== FBXO2 (F-box protein 2), Sus scrofa ==

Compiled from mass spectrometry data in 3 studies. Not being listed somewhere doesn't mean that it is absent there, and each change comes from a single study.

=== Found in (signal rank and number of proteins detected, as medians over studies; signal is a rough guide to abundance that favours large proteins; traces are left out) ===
* caudate nucleus	no. 1200 of 5100 (1 study)
* cerebral cortex	no. 1200 of 4600 (1 study)
* pituitary gland	no. 2700 of 6400 (1 study)
* pancreatic ductal organoids	no. 4800 of 8300 (1 study)